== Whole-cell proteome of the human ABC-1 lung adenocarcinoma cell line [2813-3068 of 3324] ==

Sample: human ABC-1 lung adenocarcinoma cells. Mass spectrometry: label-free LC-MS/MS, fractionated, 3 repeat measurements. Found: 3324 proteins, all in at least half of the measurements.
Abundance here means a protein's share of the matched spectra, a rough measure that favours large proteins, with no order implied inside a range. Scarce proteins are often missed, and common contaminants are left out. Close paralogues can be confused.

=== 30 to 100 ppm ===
Alanine--tRNA ligase, mitochondrial (AARS2); Active breakpoint cluster region-related protein (ABR); Alpha-1,2-mannosyltransferase ALG9 (ALG9); Ankyrin repeat domain-containing protein 49 (ANKRD49); Apolipoprotein L2 (APOL2); MICOS complex subunit MIC26 (APOO); ADP-ribosylation factor GTPase-activating protein 3 (ARFGAP3); ADP-ribosylation factor-like protein 2 (ARL2); Activating signal cointegrator 1 complex subunit 3 (ASCC3); Dehydrogenase/reductase SDR family member 6 (BDH2); BLOC-1-related complex subunit 6 (BORCS6); UPF0598 protein C8orf82 (C8orf82); Caspase-6 (CASP6); 3-oxoacyl-[acyl-carrier-protein] reductase (CBR4); Creatine kinase U-type, mitochondrial (CKMT1A); CLIP-associating protein 2 (CLASP2); Carboxymethylenebutenolidase homolog (CMBL); COMM domain-containing protein 6 (COMMD6); Ubiquinone biosynthesis protein COQ9, mitochondrial (COQ9); Protein crumbs homolog 3 (CRB3); Protein disulfide isomerase CRELD2 (CRELD2); Probable ATP-dependent RNA helicase DDX56 (DDX56); Dimethyladenosine transferase (DIMT1).
DnaJ homolog subfamily B member 12 (DNAJB12); DnaJ homolog subfamily C member 8 (DNAJC8); tRNA-dihydrouridine(47) synthase [NAD(P)(+)]-like (DUS3L); Dual specificity protein phosphatase 12 (DUSP12); Eukaryotic translation initiation factor 4E-binding protein 1 (EIF4EBP1); Engulfment and cell motility protein 3 (ELMO3); ELMO domain-containing protein 2 (ELMOD2); Histone acetyltransferase p300 (EP300); Receptor tyrosine-protein kinase erbB-2 (ERBB2); Protein FAM136A (FAM136A); Adrenodoxin, mitochondrial (FDX1); Four and a half LIM domains protein 3 (FHL3); Peptidyl-prolyl cis-trans isomerase FKBP11 (FKBP11); Fos-related antigen 2 (FOSL2); Lysophospholipase D GDPD3 (GDPD3); Glomulin (GLMN); Guanine nucleotide-binding protein subunit alpha-13 (GNA13); Glycerophosphocholine phosphodiesterase GPCPD1 (GPCPD1); Haloacid dehalogenase-like hydrolase domain-containing protein 2 (HDHD2); Homer protein homolog 3 (HOMER3); Isopentenyl-diphosphate Delta-isomerase 1 (IDI1); 2-hydroxyacyl-CoA lyase 2 (ILVBL); Isochorismatase domain-containing protein 2 (ISOC2).
Pre-mRNA-splicing factor ISY1 homolog (ISY1); Kinesin-like protein KIF2A (KIF2A); Kinesin-like protein KIF3B (KIF3B); Krueppel-like factor 5 (KLF5); Histone-lysine N-methyltransferase 2A (KMT2A); Mitogen-activated protein kinase 14 (MAPK14); Membrane-bound glycerophospholipid O-acyltransferase 2 (MBOAT2); Methylcrotonoyl-CoA carboxylase subunit alpha, mitochondrial (MCCC1); NADP-dependent malic enzyme (ME1); CDK-activating kinase assembly factor MAT1 (MNAT1); MAGUK p55 subfamily member 7 (MPP7); Methylthioribose-1-phosphate isomerase (MRI1); Large ribosomal subunit protein uL16m (MRPL16); Large ribosomal subunit protein mL38 (MRPL38); Small ribosomal subunit protein bS1m (MRPS28); 5-formyltetrahydrofolate cyclo-ligase (MTHFS); Metaxin-3 (MTX3); Myosin light chain 6B (MYL6B); Unconventional myosin-Va (MYO5A); Asparaginyl-tRNA synthetase (NARS2); NADH dehydrogenase [ubiquinone] iron-sulfur protein 6, mitochondrial (NDUFS6); Adaptin ear-binding coat-associated protein 2 (NECAP2); NHL repeat-containing protein 2 (NHLRC2).
Probable aminopeptidase NPEPL1 (NPEPL1); Iron-sulfur cluster transfer protein NUBPL (NUBPL); Oxysterol-binding protein-related protein 8 (OSBPL8); PDZ and LIM domain protein 4 (PDLIM4); Type 1 phosphatidylinositol 4,5-bisphosphate 4-phosphatase (PIP4P1); Bifunctional polynucleotide phosphatase/kinase (PNKP); Serine/threonine-protein phosphatase 6 regulatory subunit 1 (PPP6R1); cAMP-dependent protein kinase catalytic subunit beta (PRKACB); Proteasome assembly chaperone 3 (PSMG3); Proteasome assembly chaperone 4 (PSMG4); Peroxidasin homolog (PXDN); Ras-related protein Rab-12 (RAB12); Ras-related protein Rab-23 (RAB23); Ras-related protein Rab-43 (RAB43); Rab-like protein 3 (RABL3); Ral GTPase-activating protein subunit alpha-1 (RALGAPA1); Mitochondrial Rho GTPase 2 (RHOT2); Ras and Rab interactor 1 (RIN1); Protein SDA1 homolog (SDAD1); Seizure 6-like protein 2 (SEZ6L2); Mitochondrial glutathione transporter SLC25A40 (SLC25A40); Solute carrier family 38 member 10 (SLC38A10); Sorting nexin-5 (SNX5).
STEAP1 protein (STEAP1); SUN domain-containing protein 2 (SUN2); Tubulin-specific chaperone C (TBCC); Mitochondrial import receptor subunit TOM6 homolog (TOMM6); EKC/KEOPS complex subunit TP53RK (TP53RK); Tripeptidyl-peptidase 1 (TPP1); Tumor necrosis factor receptor type 1-associated DEATH domain protein (TRADD); Pseudouridylate synthase TRUB1 (TRUB1); Ubiquitin-conjugating enzyme E2 Z (UBE2Z); UBAP1-MVB12-associated (UMA)-domain containing protein 1 (UMAD1); Ubiquitin carboxyl-terminal hydrolase 15 (USP15); Syndetin (VPS50); WD repeat-containing protein 5 (WDR5); Splicing factor YJU2 (YJU2); Zinc finger CCHC domain-containing protein 8 (ZCCHC8).

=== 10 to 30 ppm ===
Acyl-CoA-binding domain-containing protein 6 (ACBD6); Peroxisomal acyl-coenzyme A oxidase 1 (ACOX1); Beta-actin-like protein 2 (ACTBL2); RAC-alpha serine/threonine-protein kinase (AKT1); Succinate-semialdehyde dehydrogenase, mitochondrial (ALDH5A1); Ankyrin repeat and LEM domain-containing protein 2 (ANKLE2); Ankyrin repeat domain-containing protein 22 (ANKRD22); Rho guanine nucleotide exchange factor 2 (ARHGEF2); Armadillo repeat-containing protein 1 (ARMC1); cAMP-regulated phosphoprotein 19 (ARPP19); Atlastin-2 (ATL2); ATP synthase mitochondrial F1 complex assembly factor 1 (ATPAF1); Ribosome biogenesis protein BOP1 (BOP1); BLOC-1-related complex subunit 5 (BORCS5); BUD13 homolog (BUD13); E3 ubiquitin-protein ligase Hakai (CBLL1); Coiled-coil domain-containing protein 137 (CCDC137); Coiled-coil domain-containing protein 97 (CCDC97).
Cyclin-Y (CCNY); CD81 antigen (CD81); Sororin (CDCA5); Cytoskeleton-associated protein 2 (CKAP2); Cyclin-dependent kinases regulatory subunit 1 (CKS1B); Cytochrome c oxidase assembly factor 4 homolog, mitochondrial (COA4); COMM domain-containing protein 4 (COMMD4); Cytochrome c oxidase subunit 6B1 (COX6B1); Cathepsin L2 (CTSV); Protein DDI1 homolog 2 (DDI2); Probable ATP-dependent RNA helicase DDX47 (DDX47); DENN domain-containing protein 4C (DENND4C); DnaJ homolog subfamily B member 4 (DNAJB4); DnaJ homolog subfamily B member 6 (DNAJB6); Protein DPCD (DPCD); Protein C-mannosyl-transferase DPY19L1 (DPY19L1); Receptor-binding cancer antigen expressed on SiSo cells (EBAG9); EH domain-binding protein 1 (EHBP1).
ER membrane protein complex subunit 1 (EMC1); Epidermal growth factor receptor kinase substrate 8-like protein 1 (EPS8L1); Exosome complex component 10 (EXOSC10); Protein FAM91A1 (FAM91A1); Peptidyl-prolyl cis-trans isomerase FKBP8 (FKBP8); Growth/differentiation factor 15 (GDF15); Gem-associated protein 2 (GEMIN2); DNA replication complex GINS protein SLD5 (GINS4); GMP reductase 2 (GMPR2); Golgin subfamily A member 7B (GOLGA7B); Golgi-associated PDZ and coiled-coil motif-containing protein (GOPC); G protein pathway suppressor 2 (GPS2); Glutamate-rich WD repeat-containing protein 1 (GRWD1); Transcription initiation factor IIE subunit beta (GTF2E2); PTB domain-containing engulfment adapter protein 1 (GULP1); Histone acetyltransferase type B catalytic subunit (HAT1); Haloacid dehalogenase-like hydrolase domain-containing protein 3 (HDHD3); HEAT repeat-containing protein 5B (HEATR5B).
Hydroxymethylglutaryl-CoA synthase, cytoplasmic (HMGCS1); Homeodomain-only protein (HOPX); Heat shock 70 kDa protein 4L (HSPA4L); Inosine-5'-monophosphate dehydrogenase 1 (IMPDH1); INO80 complex subunit C (INO80C); Integrator complex subunit 12 (INTS12); Iron-responsive element-binding protein 2 (IREB2); BTB/POZ domain-containing protein KCTD5 (KCTD5); Importin subunit alpha-7 (KPNA6); GTPase KRas (KRAS); KxDL motif-containing protein 1 (KXD1); U6 snRNA-associated Sm-like protein LSm7 (LSM7); Dual specificity mitogen-activated protein kinase kinase 3 (MAP2K3); Malonyl-CoA-acyl carrier protein transacylase, mitochondrial (MCAT); Multiple coagulation factor deficiency protein 2 (MCFD2); MOB-like protein phocein (MOB4); Motile sperm domain-containing protein 2 (MOSPD2); Mitochondrial pyruvate carrier 1 (MPC1).
M-phase-specific PLK1-interacting protein (MPLKIP); Myelin protein zero-like protein 2 (MPZL2); Large ribosomal subunit protein mL37 (MRPL37); Large ribosomal subunit protein mL51 (MRPL51); Large ribosomal subunit protein mL55 (MRPL55); Metastasis-associated protein MTA1 (MTA1); Microtubule cross-linking factor 1 (MTCL1); Translation initiation factor IF-3, mitochondrial (MTIF3); Mitochondrial transcription rescue factor 1 (MTRES1); NEDD8-activating enzyme E1 regulatory subunit (NAE1); NADH dehydrogenase [ubiquinone] 1 beta subcomplex subunit 5, mitochondrial (NDUFB5); NADH dehydrogenase [ubiquinone] flavoprotein 3, mitochondrial (NDUFV3); NLR family member X1 (NLRX1); Nucleolar complex protein 4 homolog (NOC4L); Nucleoplasmin-3 (NPM3); Glucocorticoid receptor (NR3C1); Oncomodulin-2 (OCM2); Optic atrophy 3 protein (OPA3).
Paired box protein Pax-9 (PAX9); Programmed cell death protein 5 (PDCD5); Polyhomeotic-like protein 2 (PHC2); Pleckstrin homology-like domain family B member 1 (PHLDB1); Phosphatidylinositol 5-phosphate 4-kinase type-2 alpha (PIP4K2A); 1-acylglycerol-3-phosphate O-acyltransferase PNPLA3 (PNPLA3); Pogo transposable element with ZNF domain (POGZ); DNA-directed RNA polymerase II subunit RPB7 (POLR2G); Peptidyl-prolyl cis-trans isomerase-like 1 (PPIL1); Ras-related protein Rab-22A (RAB22A); Rab GTPase-activating protein 1-like, isoform 10 (RABGAP1L); RNA-binding protein 42 (RBM42); RNA-binding protein with multiple splicing (RBPMS); E3 ubiquitin-protein ligase RING1 (RING1); E3 ubiquitin-protein ligase RNF114 (RNF114); E3 ubiquitin-protein ligase RNF181 (RNF181); RNA-binding protein with serine-rich domain 1 (RNPS1); Large ribosomal subunit protein uL29 (RPL35).
RWD domain-containing protein 4 (RWDD4); Protein S100-A14 (S100A14); Saccharopine dehydrogenase-like oxidoreductase (SCCPDH); Stearoyl-CoA desaturase 5 (SCD5); Secernin-2 (SCRN2); Methanethiol oxidase (SELENBP1); Solute carrier family 12 member 9 (SLC12A9); Mitochondrial glutamate carrier 1 (SLC25A22); Stromal membrane-associated protein 1 (SMAP1); Small integral membrane protein 12 (SMIM12); Kinetochore protein Spc25 (SPC25); Proto-oncogene tyrosine-protein kinase Src (SRC); SRSF protein kinase 2 (SRPK2); Sulfotransferase 1A1 (SULT1A1); Synergin gamma (SYNRG); TGF-beta-activated kinase 1 and MAP3K7-binding protein 1 (TAB1); Transcription initiation factor TFIID subunit 10 (TAF10); Telomeric repeat-binding factor 2-interacting protein 1 (TERF2IP).
Testis-expressed protein 264 (TEX264); THO complex subunit 5 (THOC5); Mitochondrial import inner membrane translocase subunit Tim17-B (TIMM17B); Transmembrane protein 11, mitochondrial (TMEM11); Transmembrane protein 230 (TMEM230); Thioredoxin-related transmembrane protein 2 (TMX2); TOM1-like protein 1 (TOM1L1); Mitochondrial import receptor subunit TOM7 homolog (TOMM7); Tumor protein D53 (TPD52L1); E3 ubiquitin-protein ligase TRIM33 (TRIM33); TSC22 domain family protein 4 (TSC22D4); tRNA-splicing endonuclease subunit Sen34 (TSEN34); Tubulin gamma-1 chain (TUBG1); Thioredoxin, mitochondrial (TXN2); NEDD8-conjugating enzyme UBE2F (UBE2F); Ubiquitin-protein ligase E3C (UBE3C); UL16-binding protein 3 (ULBP3); UDP-glucuronic acid decarboxylase 1 (UXS1).
Vacuolar protein sorting-associated protein 16 homolog (VPS16); Vacuolar protein sorting-associated protein 45 (VPS45); Protein yippee-like 5 (YPEL5); Zinc finger CCHC domain-containing protein 9 (ZCCHC9); Zinc finger protein 687 (ZNF687).